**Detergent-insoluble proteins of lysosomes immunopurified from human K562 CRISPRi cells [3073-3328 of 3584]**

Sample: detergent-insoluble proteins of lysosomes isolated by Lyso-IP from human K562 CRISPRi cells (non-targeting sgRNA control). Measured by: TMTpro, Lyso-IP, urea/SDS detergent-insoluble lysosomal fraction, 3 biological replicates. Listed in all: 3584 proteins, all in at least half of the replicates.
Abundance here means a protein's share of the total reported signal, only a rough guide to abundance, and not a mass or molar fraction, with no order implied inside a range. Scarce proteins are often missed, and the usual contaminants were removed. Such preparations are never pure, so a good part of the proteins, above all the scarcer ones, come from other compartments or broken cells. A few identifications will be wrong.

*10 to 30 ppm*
gene	name
APOL2	Apolipoprotein L2
ASTE1	Single-strand DNA endonuclease ASTE1
CHAMP1	Chromosome alignment-maintaining phosphoprotein 1
COLGALT2	Procollagen galactosyltransferase 2
CPSF2	Cleavage and polyadenylation specificity factor subunit 2
CUTA	Protein CutA
DNAJC10	DnaJ homolog subfamily C member 10
EDEM3	ER degradation-enhancing alpha-mannosidase-like protein 3
EFCAB14	EF-hand calcium-binding domain-containing protein 14
EIF2B4	Translation initiation factor eIF2B subunit delta
FAM234B	Protein FAM234B
FAM91A1	Protein FAM91A1
GPAT4	Glycerol-3-phosphate acyltransferase 4
H2BC20P	Putative histone H2B type 2-C
HDHD5	Haloacid dehalogenase-like hydrolase domain-containing 5
IGF2BP2	Insulin-like growth factor 2 mRNA-binding protein 2
MAPK8IP3	C-Jun-amino-terminal kinase-interacting protein 3
NCBP2AS2	Protein NCBP2AS2
NDUFB3	NADH dehydrogenase [ubiquinone] 1 beta subcomplex subunit 3
NDUFV1	NADH dehydrogenase [ubiquinone] flavoprotein 1, mitochondrial
NUP153	Nuclear pore complex protein Nup153
PCNP	PEST proteolytic signal-containing nuclear protein
PNO1	RNA-binding protein PNO1
PSMB3	Proteasome subunit beta type-3
RAMACL	RNA guanine-N7 methyltransferase-activating subunit-like protein
RPS10	Small ribosomal subunit protein eS10
SLC11A2	Natural resistance-associated macrophage protein 2
SLC25A19	Mitochondrial thiamine pyrophosphate carrier
TIMM10	Mitochondrial import inner membrane translocase subunit Tim10
TM7SF3	Transmembrane 7 superfamily member 3
TM9SF1	Transmembrane 9 superfamily member 1
TMEM203	Transmembrane protein 203
TMEM87B	Transmembrane protein 87B
TOR1AIP1	Torsin-1A-interacting protein 1
TWSG1	Twisted gastrulation protein homolog 1
U2AF2	Splicing factor U2AF 65 kDa subunit
USP20	Ubiquitin carboxyl-terminal hydrolase 20
ZDHHC20	Palmitoyltransferase ZDHHC20
ZNHIT2	Zinc finger HIT domain-containing protein 2

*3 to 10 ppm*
gene name	protein
ABCB5	ATP-binding cassette sub-family B member 5
ABCD4	Lysosomal cobalamin transporter ABCD4
ACTR10	Actin-related protein 10
ALKBH2	DNA oxidative demethylase ALKBH2
ANAPC1	Anaphase-promoting complex subunit 1
ANKRD20A12P	Putative ankyrin repeat domain-containing protein 20A12 pseudogene
ARFGAP2	ADP-ribosylation factor GTPase-activating protein 2
ARFGEF3	Brefeldin A-inhibited guanine nucleotide-exchange protein 3
ATP5F1D	ATP synthase F(1) complex subunit delta, mitochondrial
ATP9B	Probable phospholipid-transporting ATPase IIB
B3GALT6	Beta-1,3-galactosyltransferase 6
BCAP29	B-cell receptor-associated protein 29
C1orf198	Uncharacterized protein C1orf198
C3	Complement C3
CCDC22	Coiled-coil domain-containing protein 22
CCDC51	Mitochondrial potassium channel
CCDC9	Coiled-coil domain-containing protein 9
CD36	Platelet glycoprotein 4
CD44	CD44 antigen
CDC42SE2	CDC42 small effector protein 2
CDK17	Cyclin-dependent kinase 17
CDV3	Protein CDV3 homolog
CFAP20	Cilia- and flagella-associated protein 20
CHCHD4	Mitochondrial intermembrane space import and assembly protein 40
CHMP2B	Charged multivesicular body protein 2b
CNOT10	CCR4-NOT transcription complex subunit 10
COMMD4	COMM domain-containing protein 4
COQ7	NADPH-dependent 3-demethoxyubiquinone 3-hydroxylase, mitochondrial
CSNK1E	Casein kinase I isoform epsilon
CTNNBL1	Beta-catenin-like protein 1
CYB561	Transmembrane ascorbate-dependent reductase CYB561
CYBRD1	Plasma membrane ascorbate-dependent reductase CYBRD1
DAP	Death-associated protein 1
DCXR	L-xylulose reductase
DDX39A	ATP-dependent RNA helicase DDX39A
DDX51	ATP-dependent RNA helicase DDX51
DHX35	Probable ATP-dependent RNA helicase DHX35
DIABLO	Diablo IAP-binding mitochondrial protein
DNAH5	Dynein axonemal heavy chain 5
DNAJB12	DnaJ homolog subfamily B member 12
DNMT1	DNA (cytosine-5)-methyltransferase 1
DST	Dystonin
DYNLL2	Dynein light chain 2, cytoplasmic
EMC4	ER membrane protein complex subunit 4
ENDOD1	Endonuclease domain-containing 1 protein
ENPP3	Ectonucleotide pyrophosphatase/phosphodiesterase family member 3
ENTPD4	Ectonucleoside triphosphate diphosphohydrolase 4
ERCC3	General transcription and DNA repair factor IIH helicase/translocase subunit XPB
ERLEC1	Endoplasmic reticulum lectin 1
EWSR1	RNA-binding protein EWS
FAM133A	Protein FAM133A
FAM219A	Protein FAM219A
FARS2	Phenylalanine--tRNA ligase, mitochondrial
FBXO6	F-box only protein 6
FCHO2	F-BAR domain only protein 2
FIS1	Mitochondrial fission 1 protein
FURIN	Furin
GAB1	GRB2-associated-binding protein 1
GALNT10	Polypeptide N-acetylgalactosaminyltransferase 10
GCSH	Glycine cleavage system H protein, mitochondrial
GLT8D1	Glycosyltransferase 8 domain-containing protein 1
GOLPH3L	Golgi phosphoprotein 3-like
GPRIN1	G protein-regulated inducer of neurite outgrowth 1
GTF2F1	General transcription factor IIF subunit 1
GTPBP1	GTP-binding protein 1
GTSF1	Gametocyte-specific factor 1
HCK	Tyrosine-protein kinase HCK
HEXIM1	Protein HEXIM1
HIC2	Hypermethylated in cancer 2 protein
HINT3	Adenosine 5'-monophosphoramidase HINT3
HRC	Sarcoplasmic reticulum histidine-rich calcium-binding protein
HSDL1	Inactive hydroxysteroid dehydrogenase-like protein 1
HYPK	Huntingtin-interacting protein K
IFI30	Gamma-interferon-inducible lysosomal thiol reductase
IKBIP	Inhibitor of nuclear factor kappa-B kinase-interacting protein
IRGQ	Immunity-related GTPase family Q protein
ITPKA	Inositol-trisphosphate 3-kinase A
KLF1	Krueppel-like factor 1
LACTB2	Endoribonuclease LACTB2
LGMN	Legumain
LGR4	Leucine-rich repeat-containing G-protein coupled receptor 4
LLGL1	Lethal(2) giant larvae protein homolog 1
LRP12	Low-density lipoprotein receptor-related protein 12
MAGI1	Membrane-associated guanylate kinase, WW and PDZ domain-containing protein 1
MFSD14A	Hippocampus abundant transcript 1 protein
MICOS13	MICOS complex subunit MIC13
MINK1	Misshapen-like kinase 1
MIX23	Protein MIX23
MMGT1	ER membrane protein complex subunit 5
MMP15	Matrix metalloproteinase-15
MPRIP	Myosin phosphatase Rho-interacting protein
MRM1	rRNA methyltransferase 1, mitochondrial
MRPL40	Large ribosomal subunit protein mL40
MRPL55	Large ribosomal subunit protein mL55
MSH2	DNA mismatch repair protein Msh2
NDUFA11	NADH dehydrogenase [ubiquinone] 1 alpha subcomplex subunit 11
NDUFA2	NADH dehydrogenase [ubiquinone] 1 alpha subcomplex subunit 2
NDUFB4	NADH dehydrogenase [ubiquinone] 1 beta subcomplex subunit 4
NDUFB6	NADH dehydrogenase [ubiquinone] 1 beta subcomplex subunit 6
NDUFB8	NADH dehydrogenase [ubiquinone] 1 beta subcomplex subunit 8, mitochondrial
NETO2	Neuropilin and tolloid-like protein 2
NOL6	Nucleolar protein 6
NOL7	U3 small nucleolar RNA-associated protein NOL7
NPC1L1	NPC1-like intracellular cholesterol transporter 1
NRROS	Transforming growth factor beta activator LRRC33
NSD3	Histone-lysine N-methyltransferase NSD3
NUP43	Nucleoporin Nup43
OGA	Protein O-GlcNAcase
PANX1	Pannexin-1
PDCD2L	Programmed cell death protein 2-like
PDCD4	Programmed cell death protein 4
PDF	Peptide deformylase, mitochondrial
PEX6	Peroxisomal ATPase PEX6
PFAS	Phosphoribosylformylglycinamidine synthase
PHACTR2	Phosphatase and actin regulator 2
PIGBOS1	Protein PIGBOS1
PIH1D1	PIH1 domain-containing protein 1
PJA2	E3 ubiquitin-protein ligase Praja-2
PLPP2	Phospholipid phosphatase 2
PLTP	Phospholipid transfer protein
PML	Protein PML
POLR1B	DNA-directed RNA polymerase I subunit RPA2
POLR2H	DNA-directed RNA polymerases I, II, and III subunit RPABC3
PPIG	Peptidyl-prolyl cis-trans isomerase G
PPOX	Protoporphyrinogen oxidase
PPP3CB	Serine/threonine-protein phosphatase 2B catalytic subunit beta isoform
PRAME	Melanoma antigen preferentially expressed in tumors
PRKRA	Interferon-inducible double-stranded RNA-dependent protein kinase activator A
PRPS1	Ribose-phosphate pyrophosphokinase 1
PSEN1	Presenilin-1
PYM1	Partner of Y14 and mago
QPRT	Nicotinate-nucleotide pyrophosphorylase [carboxylating]
QRSL1	Glutamyl-tRNA(Gln) amidotransferase subunit A, mitochondrial
QSOX1	Sulfhydryl oxidase 1
RAB4A	Ras-related protein Rab-4A
RABEP1	Rab GTPase-binding effector protein 1
RABGEF1	Rab5 GDP/GTP exchange factor
RABL3	Rab-like protein 3
RALGAPA1	Ral GTPase-activating protein subunit alpha-1
RBM15	RNA-binding protein 15
RBM17	Splicing factor 45
REXO4	RNA exonuclease 4
RFC2	Replication factor C subunit 2
RFC3	Replication factor C subunit 3
RFWD3	E3 ubiquitin-protein ligase RFWD3
RHOT1	Mitochondrial Rho GTPase 1
RMDN1	Regulator of microtubule dynamics protein 1
RNF11	RING finger protein 11
RNF168	E3 ubiquitin-protein ligase RNF168
RP2	Protein XRP2
RPL24	Large ribosomal subunit protein eL24
RPS23	Small ribosomal subunit protein uS12
RRP9	U3 small nucleolar RNA-interacting protein 2
RUFY3	Protein RUFY3
SBF1	Myotubularin-related protein 5
SEC11A	Signal peptidase complex catalytic subunit SEC11A
SEMA7A	Semaphorin-7A
SERPINB9	Serpin B9
SET	Protein SET
SF1	Splicing factor 1
SGSH	N-sulphoglucosamine sulphohydrolase
SLC1A3	Excitatory amino acid transporter 1
SLC22A5	Organic cation/carnitine transporter 2
SLC25A22	Mitochondrial glutamate carrier 1
SLC25A4	ADP/ATP translocase 1
SLC27A4	Long-chain fatty acid transport protein 4
SLC2A3	Solute carrier family 2, facilitated glucose transporter member 3
SLC30A10	Calcium/manganese antiporter SLC30A10
SLC39A6	Zinc transporter ZIP6
SLC7A6	Y+L amino acid transporter 2
SMIM12	Small integral membrane protein 12
SMIM20	Small integral membrane protein 20
SMIM7	Small integral membrane protein 7
SMPD1	Sphingomyelin phosphodiesterase
SNIP1	Smad nuclear-interacting protein 1
SNRPF	Small nuclear ribonucleoprotein F
SPRED1	Sprouty-related, EVH1 domain-containing protein 1
STMN2	Stathmin-2
STRN3	Striatin-3
STX10	Syntaxin-10
SYNGR2	Synaptogyrin-2
SYP	Synaptophysin
SYVN1	E3 ubiquitin-protein ligase synoviolin
TACC3	Transforming acidic coiled-coil-containing protein 3
TBCB	Tubulin-folding cofactor B
TEFM	Transcription elongation factor, mitochondrial
TEX2	Testis-expressed protein 2
THOC5	THO complex subunit 5
TIMM10B	Mitochondrial import inner membrane translocase subunit Tim10 B
TIMM9	Mitochondrial import inner membrane translocase subunit Tim9
TIMP3	Metalloproteinase inhibitor 3
TMED3	Transmembrane emp24 domain-containing protein 3
TMEM179B	Transmembrane protein 179B
TMEM222	Transmembrane protein 222
TMEM41A	Transmembrane protein 41A
TMEM44	Transmembrane protein 44
TMX2	Thioredoxin-related transmembrane protein 2
TNFRSF12A	Tumor necrosis factor receptor superfamily member 12A
TPCN1	Two pore channel protein 1
TRIAP1	TP53-regulated inhibitor of apoptosis 1
TRPM4	Transient receptor potential cation channel subfamily M member 4
TUBGCP4	Gamma-tubulin complex component 4
UBE2A	Ubiquitin-conjugating enzyme E2 A
UHRF1	E3 ubiquitin-protein ligase UHRF1
UTP3	Something about silencing protein 10
VIRMA	Protein virilizer homolog
VMA12	Vacuolar ATPase assembly protein VMA12
WASF2	Actin-binding protein WASF2
WASHC5	WASH complex subunit 5
WDR59	GATOR2 complex protein WDR59
WDR83	WD repeat domain-containing protein 83
WDR87	WD repeat-containing protein 87
XK	Endoplasmic reticulum membrane adapter protein XK
XRN1	5'-3' exoribonuclease 1
YIPF4	Protein YIPF4
ZFYVE21	Zinc finger FYVE domain-containing protein 21
ZRANB2	Zinc finger Ran-binding domain-containing protein 2